# Bacillus subtilis yhfQ Putative ABC transporter substrate-binding lipoprotein YhfQ [C0SP94]

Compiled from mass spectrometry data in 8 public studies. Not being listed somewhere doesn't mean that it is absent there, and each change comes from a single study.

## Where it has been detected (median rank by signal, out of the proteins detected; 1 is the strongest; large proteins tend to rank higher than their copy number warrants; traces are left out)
- cultured cells  rank 380 of 1700 (6 studies, 310 to 750)
- pellicle biofilm  rank 740 of 2500 (1 study)
- spores  rank 560 of 1300 (1 study)

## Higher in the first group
- 20 h vs 8 h of biofilm growth — pellicle biofilm of Bacillus subtilis NCIB 3610 — 2x (n=3)

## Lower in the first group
- 3% ethanol (60 min) vs untreated, in stressosome deletion strain — Bacillus subtilis PY79 cells with clean deletion of rsbRA-rsbS and all other stressosome components — 1.8x (n=3)
- 3% ethanol (60 min) vs untreated, in rsbRA/rsbS stop-codon strain — Bacillus subtilis PY79 cells with stop codons in rsbRA and rsbS and deletion of other stressosome components — 2.1x (n=3)
- moderate high-pressure superdormant spores vs initial dormant spores — spores of Bacillus subtilis strain PS533 — 1.5x (n=4)